Neurospora crassa NCU09043 (Caleosin domain-containing protein) [Q7S2T2]

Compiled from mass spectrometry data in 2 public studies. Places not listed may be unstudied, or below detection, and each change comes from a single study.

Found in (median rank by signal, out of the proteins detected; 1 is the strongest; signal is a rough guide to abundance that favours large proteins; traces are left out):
- cultured cells: #980 of 3600 (1 study)
- mycelium: #980 of 3600 (1 study)
- conidia: #1300 of 3600 (1 study)